Dus3l – tRNA-dihydrouridine(47) synthase [NAD(P)(+)]-like, Mus musculus [Q91XI1]

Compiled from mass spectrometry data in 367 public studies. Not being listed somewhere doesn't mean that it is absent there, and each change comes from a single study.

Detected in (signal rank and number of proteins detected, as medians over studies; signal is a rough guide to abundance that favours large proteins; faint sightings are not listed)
  primary myoblasts; #710 of 6000 (1 study)
  naive CD4+ T cells; #850 of 4200 (2 studies, 570 to 1100)
  neuroblastoma tumor; #1400 of 8200 (2 studies)
  γδT17 cells; #1200 of 6100 (1 study)
  spermatogonia; #1300 of 5900 (2 studies, 1200 to 1400)
  intestinal crypts; #1100 of 4100 (1 study)
  NSC-34 cells; #1400 of 6300 (1 study)
  microglia; #1400 of 6100 (8 studies, middle half 1000 to 1800)
  spermatocytes; #1500 of 7000 (1 study)
  cancer-associated fibroblasts; #1400 of 5500 (1 study)
  B cells; #1600 of 6800 (2 studies, 1400 to 1800)
  blood progenitor cells; #1900 of 8300 (1 study)
  spleen B cells; #1600 of 5900 (2 studies, 1500 to 1800)
  bone marrow inflammatory monocytes; #1800 of 6700 (1 study)
  round spermatids; #1700 of 6100 (2 studies, 1400 to 2000)
  activated CD4+ T cells; #1500 of 4600 (2 studies)
  N9 microglia; #1800 of 6300 (1 study)
  lymph node T cells; #1900 of 7000 (1 study)
  fetal liver HSPCs; #1400 of 3800 (1 study)
  pluripotent stem cells; #1900 of 7000 (1 study)
  lung fibroblasts; #1900 of 7100 (1 study)
  gastruloids; #1700 of 5000 (1 study)
  activated B cells; #2100 of 7800 (2 studies, 1600 to 2600)
  glomeruli; #2400 of 9700 (1 study)
  spinal cord neural stem cells; #1800 of 5400 (1 study)
  cortical neurons (Mus musculus with West Nile virus); #1700 of 4800 (1 study)
  C2C12 cells; #1900 of 6100 (2 studies, 1400 to 2300)
  mIMCD-3 cells; #1700 of 5100 (2 studies, 1700 to 1800)
  retinal progenitor cells; #1700 of 4700 (1 study)
  embryo head; #2200 of 7400 (1 study)
  embryonic stem cells; #1800 of 5000 (22 studies, middle half 1600 to 2300)
  BMA3.1A7 cells; #1900 of 5500 (1 study)
  Paneth cells; #1800 of 4600 (1 study)
  spinal cord macrophages; #2400 of 8400 (1 study)
  CD8+ T cells; #2100 of 6600 (13 studies, middle half 1900 to 2700)
  Paneth cells (Mus musculus with Salmonella enterica); #1800 of 4600 (1 study)
  E0771 cells; #2100 of 6000 (1 study)
  ovary; #2300 of 6900 (2 studies, 1800 to 2700)
  CGR8 cells; #2100 of 6000 (1 study)
  distal colon; #2100 of 6000 (1 study)
  spleen T cells; #1600 of 3300 (1 study)
  colon; #2500 of 8200 (4 studies, 2300 to 4300)
  muscle satellite cells; #1500 of 2700 (1 study)
  induced regulatory T cells; #1800 of 3800 (1 study)
  forebrain excitatory neurons; #2000 of 4700 (1 study)
  ileum; #2200 of 6100 (1 study)
  proximal colon; #2200 of 5900 (1 study)
  marginal zone B cells; #2000 of 4900 (1 study)
  splenic marginal zone B cells; #2000 of 4900 (1 study)
  bEnd.3 cells; #2100 of 5300 (2 studies, 2100 to 2200)
  naive CD8+ T cells; #2000 of 4700 (2 studies)
  cortical astrocytes; #2400 of 6500 (1 study)
  dorsal root ganglion; #2800 of 8800 (2 studies, 2200 to 3400)
  neocortex; #2100 of 5100 (1 study)
  Hoxb8 progenitor cells; #2100 of 4800 (1 study)
  submandibular gland; #1800 of 3600 (1 study)
  inhibitory forebrain neurons; #1900 of 3800 (1 study)
  pancreatic epithelial cells; #2200 of 5400 (1 study)
  blastocyst; #2000 of 4300 (2 studies, 1800 to 2300)
  AML cells; #2300 of 5600 (1 study)
  ML-1 cells; #2600 of 7000 (1 study)
  kidney medullary cells; #2000 of 4200 (1 study)
  somites; #2700 of 7500 (1 study)
  hematopoietic progenitor cells; #2500 of 6600 (1 study)
  corpus callosum; #2100 of 4500 (1 study)
  cardiac endothelial cells; #1500 of 2100 (1 study)
  fibroblasts; #2600 of 6400 (2 studies, 2200 to 3000)
  preMegE bone marrow progenitors; #2100 of 4200 (1 study)
  NIH-3T3 cells; #2300 of 5300 (6 studies, 1400 to 3400)
  B16-F10 cells; #2800 of 7400 (1 study)
  spleen; #2700 of 7000 (10 studies, middle half 2500 to 3100)
  aorta; #2300 of 4800 (1 study)
  lineage-negative bone marrow cells; #2100 of 4000 (1 study)
  LM3 cells; #2500 of 5800 (1 study)
  Neuro-2a cells; #2700 of 6900 (3 studies, 2000 to 5100)
  pancreatic islets; #2800 of 7200 (4 studies, 1700 to 3700)
  embryo; #2500 of 5700 (1 study)
  cortical GFP-negative cells; #2300 of 4700 (1 study)
  glomerulus; #2700 of 6300 (3 studies, 1400 to 4000)
  preCFU-E bone marrow progenitors; #2200 of 4400 (1 study)
  immortalized bone marrow-derived macrophages; #2200 of 4400 (5 studies, 1600 to 2900)
  CD4+ T cells; #2800 of 7100 (7 studies, 2300 to 3600)
  embryonic fibroblasts; #2700 of 6500 (15 studies, middle half 2300 to 3000)
  IMG microglial cells; #3000 of 7700 (2 studies)
  bone marrow pro/pre-B cells; #2200 of 4200 (1 study)
  head; #2600 of 5800 (1 study)
  cerebellum; #2700 of 6300 (6 studies, 2300 to 3700)
  anterior presomitic mesoderm; #3000 of 7500 (1 study)
  Th17 cells; #2700 of 6000 (1 study)
  embryonic cerebral cortex; #2700 of 6200 (2 studies, 2000 to 3400)
  neural stem cells; #2700 of 6000 (2 studies, 1900 to 3500)
  C2C12 myotubes; #2500 of 5400 (2 studies, 2500 to 2600)
  dentate gyrus granule cell layer; #2100 of 3700 (1 study)
  cortical thymic epithelial cells; #1900 of 2900 (1 study)
  testis; #2800 of 6600 (6 studies, 2200 to 3000)
  alveolar type 2 cells; #2100 of 3700 (1 study)
  cortical neurons; #2700 of 6000 (5 studies, 1600 to 3900)
  liver endothelial cells; #2300 of 4100 (1 study)
  podocytes; #3100 of 7400 (1 study)
  liver sinusoidal endothelial cells; #2900 of 6500 (1 study)
  calvarial osteoblasts; #2500 of 4800 (1 study)
  thymus; #3200 of 7800 (3 studies, 2400 to 3300)
  primary neurons; #3400 of 9200 (1 study)
  T cells; #2800 of 6100 (3 studies, 2200 to 3000)
  kidney glomerulus; #3400 of 8800 (1 study)
  forebrain; #3200 of 7600 (1 study)
  skeletal muscle; #2900 of 6100 (2 studies, 2400 to 3300)
  neural retina; #2900 of 6200 (2 studies, 2100 to 3700)
  bone marrow-derived macrophages; #2900 of 6300 (5 studies, 1300 to 4200)
  gonadal white adipocytes; #3200 of 7600 (1 study)
  large intestine; #3200 of 7300 (1 study)
  nucleus accumbens; #2700 of 5400 (1 study)
  mesangial cells; #2200 of 3500 (1 study)
  Pfa1 cells; #2400 of 4100 (1 study)
  glomerular endothelial cells; #2400 of 4000 (1 study)
  Ba/F3 cells; #2700 of 5300 (2 studies, 2000 to 3400)
  natural killer cells; #2500 of 4600 (2 studies, 2500 to 2600)
  thoracic aorta; #3300 of 7900 (1 study)
  astrocytes; #3100 of 6800 (2 studies, 2600 to 3600)
  posterior presomitic mesoderm; #3200 of 7400 (1 study)
  cytotoxic T cells; #3100 of 6600 (5 studies, 2300 to 3100)
  brain endothelial cells; #2700 of 4900 (2 studies, 2500 to 2900)
  Th2 cells; #3200 of 7200 (2 studies, 3100 to 3400)
  hippocampal neurons; #3300 of 7300 (2 studies, 2900 to 3700)
  iKras PDAC cells; #2800 of 5100 (1 study)
  pancreas; #3300 of 7400 (2 studies, 3100 to 3600)
  pancreatic cancer cells; #3300 of 7100 (1 study)
  RAW264.7 cells; #2800 of 5300 (3 studies, 2200 to 2900)
  epididymal white adipose tissue; #3200 of 6700 (2 studies, 3100 to 3300)
  subcutaneous white adipose tissue; #3200 of 6900 (2 studies, 2900 to 3600)
  BV-2 cells; #3100 of 6200 (3 studies, 1500 to 3500)
  J774A.1 cells; #3100 of 5900 (1 study)
  small cell lung cancer cells; #3000 of 5700 (1 study)
  LLC cells; #3000 of 5500 (1 study)
  retina; #2800 of 4800 (7 studies, 1200 to 4900)
  MutuDC cells; #3300 of 6400 (1 study)
  hepatoma cells; #3800 of 8600 (1 study)
  blood myeloid cells; #3200 of 6000 (1 study)
  intestinal organoids; #3000 of 5300 (2 studies, 2300 to 3700)
  lung tumor; #2900 of 5000 (2 studies, 2300 to 3600)
  MEF cells; #3000 of 5100 (1 study)
  colon (Mus musculus with Citrobacter rodentium); #2900 of 4700 (1 study)
  hippocampus; #3400 of 6500 (13 studies, middle half 2300 to 4200)
  peritoneal macrophages; #3400 of 6800 (1 study)
  AML12 cells; #2700 of 4100 (3 studies, 2300 to 3900)
  bone marrow; #3700 of 7600 (2 studies, 3300 to 4100)
  forearm bone; #3400 of 6400 (1 study)
  dentate gyrus; #2900 of 4700 (1 study)
  thalamus; #4000 of 8800 (1 study)
  Hepa 1-6 cells; #3800 of 7800 (1 study)
  spinal cord stem cell cultures; #3000 of 4900 (1 study)
  muscle stem cells; #3300 of 5900 (2 studies, 2900 to 3700)
  stomach; #3800 of 7700 (3 studies, 3100 to 4100)
  sciatic nerve; #3600 of 7100 (2 studies, 3200 to 4000)
  adipose tissue; #3500 of 6500 (1 study)
  cerebral cortex; #3600 of 6800 (7 studies, 1800 to 4300)
  MIN6 cells; #3300 of 5600 (2 studies, 1600 to 5000)
  lung; #3500 of 6600 (11 studies, middle half 2900 to 3700)
  bone marrow monocytes; #2800 of 4200 (1 study)
  colon epithelial cells; #3700 of 7300 (2 studies, 3400 to 4100)
  paw skin; #3600 of 6900 (2 studies, 3600 to 3700)
  pancreatic cancer organoids; #3200 of 5100 (1 study)
  prefrontal cortex; #3300 of 5500 (2 studies, 2900 to 3600)
  B16 cells; #3300 of 5600 (1 study)
  liver; #3600 of 6500 (27 studies, middle half 3100 to 4100)
  colon epithelium (Mus musculus with Citrobacter rodentium); #3600 of 6300 (1 study)
  heart left ventricle; #3200 of 5100 (1 study)
  pelvis; #3500 of 6100 (1 study)
  brain; #3500 of 6000 (21 studies, middle half 3100 to 3900)
  hypothalamus; #3700 of 6700 (4 studies, 3400 to 4100)
  calvaria; #3100 of 4600 (1 study)
  subcutaneous adipose tissue; #4300 of 8700 (1 study)
  peritoneal exudate cells; #3200 of 4700 (1 study)
  cultured microglia; #3900 of 7000 (1 study)
  skin fibroblasts; #3400 of 5400 (1 study)
  activated splenocytes; #3300 of 5000 (1 study)
  kidney; #3900 of 6700 (11 studies, middle half 3200 to 4400)
  soleus muscle; #3300 of 4800 (1 study)
  heart; #3300 of 4900 (5 studies, 2700 to 4700)
  femur; #3800 of 6200 (1 study)
  striatum; #4300 of 7700 (2 studies, 4200 to 4300)
  visceral adipose tissue; #4600 of 8700 (1 study)
  brown adipose tissue; #3800 of 6000 (5 studies, 2800 to 4000)
  small intestine; #3900 of 6000 (2 studies, 3000 to 4700)
  spinal cord; #4200 of 6900 (1 study)
  lung adenocarcinoma cells; #3800 of 5500 (1 study)
  hepatocytes; #4600 of 7700 (2 studies, 3900 to 5200)
  splenic red pulp macrophages; #4200 of 6400 (1 study)
  intestinal epithelial cells; #4500 of 7300 (1 study)
  intestine; #4900 of 8000 (1 study)

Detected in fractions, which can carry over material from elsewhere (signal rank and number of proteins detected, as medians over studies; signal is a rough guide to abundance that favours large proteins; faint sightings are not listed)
  embryonic stem cells, chromatin; #680 of 5700 (2 studies, 640 to 710)
  bone marrow, membranes; #900 of 8900 (1 study)
  iKras PDAC cells, RNA-bound proteins (OOPS interface); #540 of 2200 (1 study)
  brain, pericentric heterochromatin; #740 of 2800 (1 study)
  early differentiated embryonic stem cells, chromatin; #1100 of 4200 (1 study)
  bone marrow, cytoplasm; #1500 of 7300 (1 study)

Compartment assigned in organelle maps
  cytoplasm; liver

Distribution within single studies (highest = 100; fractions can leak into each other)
  microglia 100, BV-2 cells 36, cultured microglia 15
  dorsal root ganglion 100, paw skin 86, sciatic nerve 57, dorsal spinal cord 46
  fractions of neural stem cells: cytosol 100, whole 50, nucleus 21

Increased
  blastocysts from C57BL/6J female x PWK/PhJ male mice, cultured in vitro from 8-cell embryos vs full-grown oocytes of C57BL/6J female mice | blastocyst vs full-grown oocyte | quantified only in Blastocyst (n=2)
  mouse embryonic fibroblasts and early iPSC colonies during reprogramming with Yamanaka factors | day 3 vs day 0 of reprogramming, wild-type | 1.9x (n=3)
  immortalized mouse embryonic fibroblasts | Lonp1 siRNA knockdown (48 h) vs non-targeting siRNA | 1.6x (n=3)
  mouse E14Tg2a embryonic stem cells | 2iL to serum/LIF for 3 days vs 2iL | 1.5x (n=3)
  NP-40 soluble fraction of left ventricles of 14-17 week old mice | Rbm20 R636Q knock-in vs wild type | 1.6x (n=6)
  immortalized mouse macrophages (wild type) | LPS (6 h) vs untreated | 1.9x (n=3)
  distant normal liver tissue of mice with hepatocellular carcinoma | HCC recurrence vs no recurrence | 2.4x (n=7)

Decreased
  primary B cells from mouse lymph nodes, activated in culture | LPS + IL-4 stimulation vs naive | 1.6x (n=3)
  primary B cells from mouse lymph nodes | activated vs naive | 2.3x (n=3)
  CD19+ B cells sorted from lymph nodes of adult C57BL/6 mice | LPS and IL-4 (24 h) vs naive | 1.5x (n=3)
  B cells purified from lymph nodes of adult C57BL/6 mice | anti-CD40 (40 h) vs naive | 1.9x (n=3)
  B cells purified from lymph nodes of adult C57BL/6 mice | anti-CD40 + IL-4 (40 h) vs naive | 2.6x (n=3)
  B cells purified from lymph nodes of adult C57BL/6 mice | anti-IgM (40 h) vs naive | 2.5x (n=3)
  B cells purified from lymph nodes of adult C57BL/6 mice | anti-IgM + anti-CD40 (40 h) vs naive | 2.3x (n=3); this study has 2 more such comparisons
  EpCAM+ colonic epithelial cells sorted from distal colon of C57BL/6 mice | wild-type C. rodentium-attached cells (6 dpi) vs uninfected | 1.5x (n=3)
  EpCAM+ colonic epithelial cells sorted from distal colon of C57BL/6 mice | CRM12 C. rodentium-attached cells (6 dpi) vs uninfected | 1.6x (n=3)
  cultured mouse cells with mutant ZNG1 vs cultured mouse cells with wild-type ZNG1 | ZNG1 mutant vs wild type, both with Beng50 | 1.6x (n=4)
  mouse embryonic fibroblasts and early iPSC colonies during reprogramming with Yamanaka factors | CYLD-deficient vs wild-type, day 3 of reprogramming | 1.8x (n=3)
  mouse embryonic fibroblasts and early iPSC colonies during reprogramming with Yamanaka factors | CYLD-deficient vs wild-type, day 4 of reprogramming | 1.5x (n=3)
  neutrophils differentiated from mouse Hoxb8 cells for 4 days vs mouse Hoxb8 cell-derived progenitors, before differentiation | day 4 neutrophils vs day 0 progenitors, control cells | 2.1x (n=3)
  kidney of C57BL/6J mice | 4 weeks vs 1 week of age | 1.6x (n=10)
  oocytes isolated from mouse ovaries | postnatal day 15 vs day 10 | 6.7x (n=6)
  RAW264.7-Dox-Cas9 mouse macrophage cells with Cas9 induced by doxycycline | Psmb7 knockout vs ROSA control knockout, both stimulated with LPS | 1.7x (n=3)
  subcutaneous white adipose tissue of adult male C57BL/6 mice | high-fat diet in low responders vs control diet | 2x (n=5)

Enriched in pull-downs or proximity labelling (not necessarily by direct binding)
  RNA-bound peptides from brain cells of 12-week-old wild-type and R6/2 Huntington's disease model mice | UV cross-linked vs non-cross-linked, wild type | quantified only in WT UV (n=5)
  RNA-bound peptides from brain cells of 12-week-old wild-type and R6/2 Huntington's disease model mice | UV cross-linked vs non-cross-linked, R6/2 model | quantified only in HD UV (n=5)
  acyl-biotin exchange pull-downs from immortalized mouse bone marrow-derived macrophages | hydroxylamine-treated vs no-hydroxylamine control, LPS-stimulated cells | 4.9x (n=3)
  chromatin immunoprecipitates from formaldehyde-crosslinked lung of C57BL/6N mice | CLOCK pull-down vs IgG control, ZT7 | 2.2x (n=3)
  streptavidin pull-downs with biotinylated RNA oligonucleotides from lysate of mouse NSC-34 cells | Biotin-pd7SK pull-down vs scrambled Biotin-scr control | quantified only in 7SK pull-down (n=3)
  sciatic nerve axoplasm of mice, pulled down with biotinylated RNA | B2 SINE 5' fragment RNA pull-down vs biotin-only pull-down | 3.1x (n=3)
  sciatic nerve axoplasm of mice, pulled down with biotinylated RNA | B2 SINE 3' fragment RNA pull-down vs biotin-only pull-down | 2.3x (n=3)

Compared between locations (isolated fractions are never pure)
  Mus musculus | isolated brain endothelial cells vs full brain tissue | 1.5x higher (n=4)
  Mus musculus | cerebellum vs frontal cortex | 1.8x higher (n=8)
  Mus musculus | dorsal spinal cord vs dorsal root ganglia | 2.2x lower (n=6)
  FACS-sorted cells from mouse embryonic stem cell-derived gastruloids | BFP-positive vs reporter-negative cells | 2.2x higher (n=3)
  Mus musculus nuclear extract | kidney vs liver, ZT7 | 1.5x higher (n=3)
  mouse neural stem cells | nucleus vs whole cell input | 2.4x lower (n=4)
  mouse neural stem cells | nucleus vs cytosol | 4.8x lower (n=4)
  Mus musculus | podocytes vs endothelial cells | 1.6x lower (n=5)
  Mus musculus | thymus vs spleen | 1.5x lower (n=3)

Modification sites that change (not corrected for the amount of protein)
  T242 phosphorylation (Q91XI1): mouse embryonic stem cells grown in SILAC medium | etoposide (0.5 µM, 4 h) vs untreated | 4.3x lower (n=2)